## LOC107939483 – Aldehyde oxidase GLOX1, Gossypium hirsutum [A0A1U8MRZ4]

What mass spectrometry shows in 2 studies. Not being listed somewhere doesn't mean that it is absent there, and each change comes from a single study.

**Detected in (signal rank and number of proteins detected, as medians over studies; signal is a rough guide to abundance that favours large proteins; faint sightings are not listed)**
mature pollen; #13 of 4400 (1 study)
pollen; #17 of 810 (1 study)
pollen, binucleate microspore stage; #96 of 4500 (1 study)
anther; #1700 of 3100 (1 study)